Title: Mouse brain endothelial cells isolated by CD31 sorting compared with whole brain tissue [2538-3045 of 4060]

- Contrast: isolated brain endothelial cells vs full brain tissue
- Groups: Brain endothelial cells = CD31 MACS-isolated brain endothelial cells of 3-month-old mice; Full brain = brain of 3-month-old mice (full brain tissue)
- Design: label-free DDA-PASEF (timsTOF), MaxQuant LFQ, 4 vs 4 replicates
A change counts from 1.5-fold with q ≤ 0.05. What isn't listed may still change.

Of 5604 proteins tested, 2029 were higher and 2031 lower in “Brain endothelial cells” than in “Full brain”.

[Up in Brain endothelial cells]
gene,accession,fold change,same direction in
Scarb2,O35114,2.8×,4/4
Etfdh,Q921G7,2.8×,4/4
Hadhb,Q99JY0,2.8×,4/4
Irf2bp2,E9Q1P8,2.8×,4/4
Hnrnph2,P70333,2.8×,4/4
Polr2g,P62488,2.8×,4/4
Nup214,Q80U93,2.8×,4/4
Nup160,Q9Z0W3,2.8×,4/4
Elavl1,P70372,2.8×,4/4
Kiaa2013,Q91X21,2.8×,4/4
Nhsl2,B1AXH1,2.8×,4/4
Rybp,Q8CCI5,2.8×,4/4
Sfpq,Q8VIJ6,2.8×,4/4
Hnrnpu,Q8VEK3,2.8×,4/4
Map4k2,Q61161,2.8×,4/4
Luc7l3,Q5SUF2,2.8×,4/4
Ssb,P32067,2.8×,4/4
Apool,Q78IK4,2.8×,4/4
Pls3,Q99K51,2.8×,4/4
Yme1l1,O88967,2.8×,4/4
Gstm7,Q80W21,2.8×,4/4
Rmdn2,Q8BSE0,2.8×,4/4
Med15,Q924H2,2.8×,4/4
Myl6,Q60605,2.8×,4/4
Gtf3c2,Q8BL74,2.8×,4/4
Tmx1,Q8VBT0,2.8×,4/4
Faim,Q9WUD8,2.8×,4/4
Morf4l1,P60762,2.8×,4/4
Rbm17,Q8JZX4,2.8×,4/4
S100a16,Q9D708,2.8×,4/4
Bccip,Q9CWI3,2.8×,4/4
Cdc42ep4,Q9JM96,2.8×,4/4
Slc25a20,Q9Z2Z6,2.8×,4/4
Eci1,P42125,2.7×,4/4
Timm21,Q8CCM6,2.7×,3/3
Polr2c,P97760,2.7×,4/4
Ubxn4,Q8VCH8,2.7×,4/4
Ikbkb,O88351,2.7×,4/4
Mid1,O70583,2.7×,4/4
Manf,Q9CXI5,2.7×,4/4
Champ1,Q8K327,2.7×,4/4
Dnajc10,Q9DC23,2.7×,4/4
Nup88,Q8CEC0,2.7×,4/4
Rpl11,Q9CXW4,2.7×,4/4
Rbm39,Q8VH51,2.7×,4/4
Tmx3,Q8BXZ1,2.7×,4/4
Tfeb,Q9R210,2.7×,3/3
Ube2g2,P60605,2.7×,4/4
Hnrnpab,Q99020,2.7×,4/4
Gpx1,P11352,2.7×,4/4
Nup188,Q6ZQH8,2.7×,4/4
Thoc3,Q8VE80,2.7×,4/4
Pcna,P17918,2.7×,4/4
Ddx46,Q569Z5,2.7×,4/4
Gosr1,O88630,2.7×,4/4
Rnps1,Q99M28,2.7×,4/4
Dhx15,O35286,2.7×,4/4
Tspo,P50637,2.7×,4/4
Adhfe1,Q8R0N6,2.7×,4/4
Ring1,O35730,2.7×,4/4
Prrc1,Q3UPH1,2.7×,4/4
Atp7a,Q64430,2.7×,4/4
Vma22,Q8VE99,2.7×,4/4
Nme3,Q9WV85,2.7×,4/4
Mrps6,P58064,2.7×,4/4
B3galt6,Q91Z92,2.6×,3/3
Mtarc2,Q922Q1,2.6×,4/4
Snrpd1,P62315,2.6×,4/4
Cog4,Q8R1U1,2.6×,4/4
Capn2,O08529,2.6×,4/4
Acox3,Q9EPL9,2.6×,4/4
Ift56,Q8BS45,2.6×,3/3
Xrn2,Q9DBR1,2.6×,4/4
Tmppe,D3Z286,2.6×,4/4
Bbs1,Q3V3N7,2.6×,2/2
Alyref,O08583,2.6×,4/4
Tapbp,Q9R233,2.6×,4/4
Cbx3,P23198,2.6×,4/4
Ctsl,P06797,2.6×,4/4
Slc25a13,Q9QXX4,2.6×,4/4
Dido1,Q8C9B9,2.6×,4/4
Ppm1f,Q8CGA0,2.6×,4/4
Exosc9,Q9JHI7,2.6×,4/4
Ncbp1,Q3UYV9,2.6×,4/4
Septin2,P42208,2.6×,4/4
Alg10b,Q3UGP8,2.6×,4/4
Fads2,Q9Z0R9,2.6×,4/4
Ruvbl1,P60122,2.6×,4/4
Nup85,Q8R480,2.6×,4/4
Msh2,P43247,2.6×,4/4
Dag1,Q62165,2.6×,4/4
Med22,Q62276,2.6×,4/4
Nup205,A0A0J9YUD5,2.6×,4/4
Csad,Q9DBE0,2.6×,4/4
Nucb1,Q02819,2.6×,4/4
Dapk3,O54784,2.6×,4/4
Erp44,Q9D1Q6,2.6×,4/4
Ugt8,Q64676,2.6×,4/4
Snf8,Q9CZ28,2.6×,4/4
Xpo4,Q9ESJ0,2.6×,4/4
Bicd2,Q921C5,2.6×,4/4
Ppfia1,B2RXQ2,2.6×,4/4
Srp19,Q9D7A6,2.6×,4/4
Prxl2a,Q9CYH2,2.6×,4/4
Lman2,Q9DBH5,2.6×,4/4
Gtf2i,Q9ESZ8,2.6×,4/4
Gtf2b,P62915,2.6×,4/4
Dhfr,P00375,2.6×,3/3
Hnrnpul2,Q00PI9,2.6×,4/4
Cdc5l,Q6A068,2.6×,4/4
Plscr3,Q9JIZ9,2.6×,4/4
Rela,Q04207,2.5×,4/4
Derl1,Q99J56,2.5×,4/4
Slc38a3,Q9DCP2,2.5×,4/4
Pum2,Q80U58,2.5×,4/4
Mta1,Q8K4B0,2.5×,4/4
Ctnnbl1,Q9CWL8,2.5×,4/4
Sephs1,Q8BH69,2.5×,4/4
Atp11a,P98197,2.5×,4/4
Thrap3,Q569Z6,2.5×,4/4
Cd2bp2,Q9CWK3,2.5×,4/4
Rpl23a,P62751,2.5×,4/4
Smarcd2,Q99JR8,2.5×,4/4
Xpnpep3,B7ZMP1,2.5×,4/4
Nol7,Q9D7Z3,2.5×,4/4
Slc12a2,P55012,2.5×,4/4
Tmcc3,Q8R310,2.5×,4/4
Dpf2,Q61103,2.5×,4/4
Tmed7,D3YZZ5,2.5×,4/4
Clcn7,O70496,2.5×,4/4
Paip2,Q9D6V8,2.5×,3/3
Cfap20,Q8BTU1,2.5×,4/4
Eif4a3,Q91VC3,2.5×,4/4
Hnrnpm,Q9D0E1,2.5×,4/4
Brd4,Q9ESU6,2.5×,4/4
Tpd52,Q62393,2.5×,4/4
Fars2,Q99M01,2.5×,4/4
Taf15,Q8BQ46,2.5×,4/4
Nudt7,Q99P30,2.5×,4/4
Ppp1r8,Q8R3G1,2.5×,4/4
Aldh6a1,Q9EQ20,2.5×,4/4
Phf3,B2RQG2,2.5×,4/4
Rab11b,P46638,2.5×,4/4
Dock1,Q8BUR4,2.5×,4/4
Tnpo1,Q8BFY9,2.5×,4/4
Ints3,Q7TPD0,2.5×,4/4
Peak1,Q69Z38,2.5×,4/4
Hsd11b1,P50172,2.5×,4/4
Sf3b4,Q8QZY9,2.5×,4/4
Stx5,Q8K1E0,2.5×,4/4
Impdh2,P24547,2.5×,4/4
Pccb,Q99MN9,2.5×,4/4
S100a10,P08207,2.4×,4/4
Emc7,Q9EP72,2.4×,4/4
Srpra,Q9DBG7,2.4×,4/4
Eci2,Q9WUR2,2.4×,4/4
Golga4,Q91VW5,2.4×,4/4
Lrch1,P62046,2.4×,4/4
U2surp,Q6NV83,2.4×,4/4
Qrich1,Q3UA37,2.4×,4/4
Ero1a,Q8R180,2.4×,4/4
Naca,P70670,2.4×,4/4
Ckap4,Q8BMK4,2.4×,4/4
Ak2,Q9WTP6,2.4×,4/4
Pmm2,Q9Z2M7,2.4×,4/4
Manba,Q8K2I4,2.4×,4/4
Gbe1,Q9D6Y9,2.4×,4/4
Arf4,P61750,2.4×,4/4
Rgs12,Q8CGE9,2.4×,4/4
Itsn2,Q9Z0R6,2.4×,4/4
Mmut,P16332,2.4×,4/4
Mapkapk2,P49138,2.4×,4/4
Grb10,Q60760,2.4×,4/4
Galns,Q571E4,2.4×,4/4
Pogz,Q8BZH4,2.4×,4/4
Dnajb11,Q99KV1,2.4×,4/4
Rnf20,Q5DTM8,2.4×,4/4
Ufl1,Q8CCJ3,2.4×,4/4
Mavs,Q8VCF0,2.4×,4/4
Nek7,Q9ES74,2.4×,4/4
Ddx17,Q501J6,2.4×,4/4
Aldh3a2,P47740,2.4×,4/4
Hnrnpul1,Q8VDM6,2.4×,4/4
Cox15,Q8BJ03,2.4×,4/4
Znf326,O88291,2.4×,4/4
Pqbp1,Q91VJ5,2.4×,4/4
Stxbp3,Q60770,2.3×,4/4
Emc2,Q9CRD2,2.3×,4/4
Fads1,Q920L1,2.3×,4/4
Smarcc2,Q6PDG5,2.3×,4/4
Stt3b,Q3TDQ1,2.3×,4/4
Rhbdd2,Q8VEK2,2.3×,4/4
Trmt5,Q9D0C4,2.3×,3/3
Rufy1,Q8BIJ7,2.3×,4/4
Cisd2,Q9CQB5,2.3×,4/4
Apmap,Q9D7N9,2.3×,4/4
Gpd2,Q64521,2.3×,4/4
Pacsin3,Q99JB8,2.3×,4/4
Rpl30,P62889,2.3×,4/4
Apip,Q9WVQ5,2.3×,4/4
Wars2,Q9CYK1,2.3×,4/4
Ccdc47,Q9D024,2.3×,4/4
Paqr8,Q80ZE5,2.3×,3/3
Msi2,Q920Q6,2.3×,4/4
Nrf1,Q9WU00,2.3×,4/4
Lgals1,P16045,2.3×,4/4
Canx,P35564,2.3×,4/4
Scpep1,Q920A5,2.3×,4/4
Tpm1,P58771,2.3×,4/4
Spock2,Q9ER58,2.3×,4/4
Cdc73,Q8JZM7,2.3×,4/4
Rpl6,P47911,2.3×,4/4
Hexb,P20060,2.3×,4/4
Abi3,Q8BYZ1,2.3×,4/4
Echdc2,Q3TLP5,2.3×,4/4
Rpl26,P61255,2.3×,4/4
Gcc1,Q9D4H2,2.3×,3/3
Magi3,Q9EQJ9,2.3×,4/4
Lipe,P54310,2.3×,4/4
Ncln,Q8VCM8,2.3×,4/4
Cog2,Q921L5,2.3×,4/4
Ncstn,P57716,2.3×,4/4
Ppm1g,Q61074,2.3×,4/4
Fubp1,Q91WJ8,2.3×,4/4
Rpa3,Q9CQ71,2.3×,4/4
Ganab,Q8BHN3,2.3×,4/4
Rps13,P62301,2.3×,4/4
Sh3bgrl,Q9JJU8,2.3×,4/4
Rpl18,P35980,2.3×,4/4
Nudt16l1,Q8VHN8,2.3×,4/4
Mrpl13,Q9D1P0,2.3×,4/4
Kdsr,Q6GV12,2.3×,4/4
Arsb,P50429,2.3×,4/4
Smarce1,O54941,2.3×,4/4
Nudt12,Q9DCN1,2.3×,4/4
Hexa,P29416,2.3×,4/4
Eif2a,Q8BJW6,2.3×,4/4
Ankhd1,E9PUR0,2.3×,4/4
Ddx5,Q61656,2.3×,4/4
Plec,Q9QXS1,2.3×,4/4
Hnrnpl,Q8R081,2.2×,4/4
Zc3hc1,Q80YV2,2.2×,4/4
Ldlr,P35951,2.2×,3/3
Sema7a,Q9QUR8,2.2×,4/4
Chchd2,Q9D1L0,2.2×,4/4
Ppt1,O88531,2.2×,4/4
Rpl10a,P53026,2.2×,4/4
Shroom1,Q5SX79,2.2×,4/4
Hnrnph1,O35737,2.2×,4/4
Slc25a15,Q9WVD5,2.2×,4/4
Plcb4,Q91UZ1,2.2×,4/4
Srsf4,Q8VE97,2.2×,4/4
Hcfc1,Q61191,2.2×,4/4
Frmd8,Q3UFK8,2.2×,4/4

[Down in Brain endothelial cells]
gene,accession,fold change,same direction in
Fyn,P39688,2.7×,4/4
Ehd3,Q9QXY6,2.7×,4/4
Ap2s1,P62743,2.7×,4/4
Stk38l,Q7TSE6,2.7×,4/4
Cul1,Q9WTX6,2.7×,4/4
Rtn3,Q9ES97,2.7×,4/4
Exog,Q8C163,2.7×,4/4
Uckl1,Q91YL3,2.7×,4/4
Dpp8,Q80YA7,2.7×,2/2
Mtpn,P62774,2.7×,4/4
Tbck,Q8BM85,2.7×,4/4
F3,P20352,2.7×,4/4
Eif2b1,Q99LC8,2.7×,4/4
Casp3,P70677,2.7×,4/4
Hhatl,Q9D1G3,2.7×,3/3
Wdfy3,Q6VNB8,2.7×,4/4
Plekha5,E9Q6H8,2.7×,4/4
Coro1c,Q9WUM4,2.7×,4/4
Usp15,Q8R5H1,2.7×,4/4
Hdac4,Q6NZM9,2.7×,2/2
Rmnd5a,Q80YQ8,2.7×,4/4
Clasp1,Q80TV8,2.7×,4/4
Lrrc40,Q9CRC8,2.7×,4/4
Naa35,Q6PHQ8,2.7×,4/4
Ppp2r1a,Q76MZ3,2.7×,4/4
Mapk1,P63085,2.7×,4/4
Ap2a2,P17427,2.7×,4/4
Ywhah,P68510,2.7×,4/4
Eef1e1,Q9D1M4,2.7×,4/4
Rab4a,P56371,2.7×,4/4
Miga2,Q8BK03,2.7×,4/4
Yars1,Q91WQ3,2.6×,4/4
Itpa,Q9D892,2.6×,4/4
Enah,Q03173,2.6×,4/4
Ola1,Q9CZ30,2.6×,4/4
Fam210a,Q8BGY7,2.6×,3/3
Ubxn6,Q99PL6,2.6×,4/4
Prkar2b,P31324,2.6×,4/4
Slc25a23,Q6GQS1,2.6×,4/4
Gmps,Q3THK7,2.6×,4/4
Abr,Q5SSL4,2.6×,4/4
Ppp1r16a,Q923M0,2.6×,2/2
Rock2,P70336,2.6×,4/4
Bpgm,P15327,2.6×,4/4
Pfdn4,Q3UWL8,2.6×,4/4
Nudt2,P56380,2.6×,4/4
Kcnj3,P63250,2.6×,2/2
Cops3,O88543,2.6×,4/4
Pex6,Q99LC9,2.6×,2/2
Prkaca,P05132,2.6×,4/4
Wasl,Q91YD9,2.6×,4/4
Dst,Q91ZU6,2.6×,4/4
Ace,P09470,2.6×,4/4
Cops5,O35864,2.6×,4/4
Thnsl1,Q8BH55,2.6×,4/4
Caskin1,Q6P9K8,2.6×,4/4
Aprt,P08030,2.6×,4/4
Pafah1b1,P63005,2.6×,4/4
Nckap1,P28660,2.6×,4/4
Prdx6,O08709,2.6×,4/4
Ass1,P16460,2.5×,4/4
Pgk1,P09411,2.5×,4/4
Pip4k2b,Q80XI4,2.5×,4/4
Cops4,O88544,2.5×,4/4
Dip2b,Q3UH60,2.5×,4/4
Cops2,P61202,2.5×,4/4
Wdr20,Q9D5R2,2.5×,2/2
Slc25a11,Q9CR62,2.5×,4/4
Csnk1g3,Q8C4X2,2.5×,4/4
Osbpl1a,Q91XL9,2.5×,4/4
Mark2,Q05512,2.5×,4/4
Pikfyve,Q9Z1T6,2.5×,3/3
Ppp1r7,Q3UM45,2.5×,4/4
Arap2,Q8BZ05,2.5×,4/4
Atp5f1d,Q9D3D9,2.5×,4/4
Pten,O08586,2.5×,4/4
Sgta,Q8BJU0,2.5×,4/4
Synrg,Q5SV85,2.5×,4/4
Arpp19,P56212,2.5×,4/4
Cask,O70589,2.5×,4/4
Hpcal1,P62748,2.5×,4/4
Ciapin1,Q8WTY4,2.5×,4/4
Sars1,P26638,2.5×,4/4
Pcmt1,P23506,2.5×,4/4
Msto1,Q2YDW2,2.5×,4/4
Hspa4,Q61316,2.5×,4/4
Cpe,Q00493,2.5×,4/4
Jam3,Q9D8B7,2.5×,3/3
Gnaq,P21279,2.5×,4/4
Ubqln1,Q8R317,2.5×,4/4
Strn4,P58404,2.5×,4/4
Paip1,Q8VE62,2.5×,4/4
Elp2,Q91WG4,2.5×,4/4
Gamt,O35969,2.5×,4/4
Stub1,Q9WUD1,2.4×,4/4
Ttc7b,E9Q6P5,2.4×,4/4
Cd9,P40240,2.4×,4/4
Dynlt3,P56387,2.4×,4/4
Tcf25,Q8R3L2,2.4×,4/4
Akt2,Q60823,2.4×,3/3
Atp5mj,P56379,2.4×,4/4
Pgs1,Q8BHF7,2.4×,4/4
Strn,O55106,2.4×,4/4
Gprasp1,Q5U4C1,2.4×,2/2
Arhgef10,Q8C033,2.4×,4/4
Cfap418,Q3UJP5,2.4×,4/4
Lsm14b,Q8CGC4,2.4×,4/4
Mcts1,Q9DB27,2.4×,4/4
Tmem9b,Q9JJR8,2.4×,3/3
Cd47,Q61735,2.4×,4/4
Mlc1,Q8VHK5,2.4×,4/4
Inpp5a,Q7TNC9,2.4×,4/4
Tom1l2,Q5SRX1,2.4×,4/4
Ube3b,Q9ES34,2.4×,3/3
Mpi,Q924M7,2.4×,4/4
Eif4a2,P10630,2.4×,4/4
Camk2d,Q6PHZ2,2.4×,4/4
Mtatp8,P03930,2.4×,3/3
Agap1,Q8BXK8,2.4×,4/4
Gltp,Q9JL62,2.4×,4/4
Celf2,Q9Z0H4,2.4×,4/4
Chp1,P61022,2.4×,4/4
Usp9x,P70398,2.4×,4/4
Prex1,Q69ZK0,2.4×,4/4
Limd2,Q8BGB5,2.4×,3/3
Pde12,Q3TIU4,2.4×,4/4
Ppp5c,Q60676,2.4×,4/4
Ankrd28,Q505D1,2.4×,4/4
Ppm1a,P49443,2.4×,4/4
Atrn,Q9WU60,2.4×,4/4
Pepd,Q11136,2.4×,4/4
Cul2,Q9D4H8,2.4×,4/4
Lypla2,Q9WTL7,2.4×,4/4
Ap2m1,P84091,2.4×,4/4
Gfod1,Q3UHD2,2.4×,2/2
Pdha1,P35486,2.4×,4/4
Rasgrp2,Q9QUG9,2.4×,4/4
Rabl6,Q5U3K5,2.4×,4/4
Itsn1,Q9Z0R4,2.4×,4/4
Got2,P05202,2.4×,4/4
Osbpl2,Q8BX94,2.4×,4/4
Ppp2r5d,Q7TNL5,2.4×,4/4
Abcd2,Q61285,2.4×,4/4
Larp1,Q6ZQ58,2.3×,4/4
Aplp2,Q06335,2.3×,4/4
Prune1,Q8BIW1,2.3×,4/4
Fibp,Q9JI19,2.3×,4/4
Gspt1,Q8R050,2.3×,4/4
Chordc1,Q9D1P4,2.3×,4/4
Ap1b1,O35643,2.3×,4/4
Ptpa,P58389,2.3×,4/4
Pdhb,Q9D051,2.3×,4/4
Rab35,Q6PHN9,2.3×,4/4
Opa1,P58281,2.3×,4/4
Nagk,Q9QZ08,2.3×,4/4
Fam120c,Q8C3F2,2.3×,4/4
Guf1,Q8C3X4,2.3×,4/4
Wdr37,Q8CBE3,2.3×,4/4
Creg1,O88668,2.3×,4/4
Rab2b,P59279,2.3×,4/4
Ube2v2,Q9D2M8,2.3×,4/4
Ppp1r21,Q3TDD9,2.3×,4/4
Bles03,Q8VD62,2.3×,4/4
Git1,Q68FF6,2.3×,4/4
Adprh,P54923,2.3×,4/4
Tstd3,Q9D0B5,2.3×,2/2
Pabpc4,Q6PHQ9,2.3×,4/4
Uba1,Q02053,2.3×,4/4
Gnb1,P62874,2.3×,4/4
Elp4,Q9ER73,2.3×,4/4
Idh3b,Q91VA7,2.3×,4/4
C1qc,Q02105,2.3×,4/4
Dpp3,Q99KK7,2.3×,4/4
Trpm3,J9S314,2.3×,3/3
Psmb7,P70195,2.3×,4/4
Kcnj10,Q9JM63,2.3×,4/4
Arl5a,Q80ZU0,2.3×,2/2
Mtmr9,Q9Z2D0,2.2×,4/4
Plxnb1,Q8CJH3,2.2×,4/4
Rabgap1l,A6H6A9,2.2×,4/4
Wdr44,Q6NVE8,2.2×,4/4
Timm22,Q9CQ85,2.2×,4/4
Coro2b,Q8BH44,2.2×,4/4
Phka1,P18826,2.2×,4/4
Ptgds,O09114,2.2×,3/3
Pla2g6,P97819,2.2×,2/2
Cluh,Q5SW19,2.2×,4/4
Ckap5,A2AGT5,2.2×,4/4
Ubl4a,P21126,2.2×,4/4
Wdr13,Q91V09,2.2×,4/4
Zfyve9,A2A8R0,2.2×,4/4
Cul3,Q9JLV5,2.2×,4/4
Cmc2,Q8K199,2.2×,4/4
Nudcd1,Q6PIP5,2.2×,4/4
Sucla2,Q9Z2I9,2.2×,4/4
Skp1,Q9WTX5,2.2×,4/4
Wipf2,Q6PEV3,2.2×,3/3
Nt5c,Q9JM14,2.2×,4/4
Ppif,Q99KR7,2.2×,4/4
Fgfr1op2,Q9CRA9,2.2×,4/4
Gstm5,P48774,2.2×,4/4
Cops6,O88545,2.2×,4/4
Lsm12,Q9D0R8,2.2×,3/3
Ppp1cc,P63087,2.2×,4/4
Mlst8,Q9DCJ1,2.2×,4/4
Vps50,Q8CI71,2.2×,4/4
Ppp1r14a,Q91VC7,2.2×,4/4
Pi4kb,Q8BKC8,2.2×,4/4
Plxnd1,Q3UH93,2.2×,3/3
Pfdn6,Q03958,2.2×,4/4
Cdh13,Q9WTR5,2.2×,4/4
Dhrs13,Q5SS80,2.2×,2/2
Tpbg,Q9Z0L0,2.2×,4/4
Phkb,Q7TSH2,2.2×,4/4
Pea15,Q62048,2.2×,4/4
Pdzd8,B9EJ80,2.2×,4/4
Guk1,Q64520,2.2×,4/4
Ykt6,Q9CQW1,2.2×,4/4
Atg9a,Q68FE2,2.2×,4/4
Smap1,Q91VZ6,2.2×,4/4
Kif3b,Q61771,2.2×,4/4
mt-Nd2,P03893,2.2×,4/4
Lxn,P70202,2.2×,4/4
Mgst3,Q9CPU4,2.2×,4/4
Prex2,Q3LAC4,2.2×,4/4
Znrd2,P56873,2.2×,4/4
Specc1,Q5SXY1,2.2×,4/4
Lrp1b,Q9JI18,2.1×,3/3
Gale,Q8R059,2.1×,2/2
Mterf2,Q8BKY8,2.1×,4/4
Pde4a,O89084,2.1×,2/2
Echdc1,Q9D9V3,2.1×,4/4
Fhit,O89106,2.1×,4/4
Ndufb5,Q9CQH3,2.1×,4/4
Atp1b2,P14231,2.1×,4/4
Tmem62,Q8BXJ9,2.1×,2/2
Hepacam,Q640R3,2.1×,4/4
Tmod1,P49813,2.1×,4/4
Actr10,Q9QZB7,2.1×,4/4
Edil3,O35474,2.1×,3/3
Napa,Q9DB05,2.1×,4/4
Timm29,Q8BGX2,2.1×,4/4
Ube4b,Q9ES00,2.1×,4/4
Trim32,Q8CH72,2.1×,4/4
Timm10,P62073,2.1×,4/4
Tubgcp4,Q9D4F8,2.1×,3/3
Pik3r4,Q8VD65,2.1×,4/4
Ndufaf3,Q9JKL4,2.1×,4/4
Sh3bp5l,Q99LH9,2.1×,2/2
Csde1,Q91W50,2.1×,4/4
Chkb,O55229,2.1×,4/4
Nit1,Q8VDK1,2.1×,4/4
Dnajb2,Q9QYI5,2.1×,4/4
Pygm,Q9WUB3,2.1×,4/4